# Glycine max LOC100791046 (Protein ROOT HAIR DEFECTIVE 3 homolog) [I1L0C5]

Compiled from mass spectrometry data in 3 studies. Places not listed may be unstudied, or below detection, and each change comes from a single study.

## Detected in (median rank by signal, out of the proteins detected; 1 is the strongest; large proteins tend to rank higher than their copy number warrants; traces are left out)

* tofu — rank 760 of 1300 (1 study)
* alternative protein food — rank 1700 of 4300 (1 study)
* root — rank 2800 of 5500 (1 study)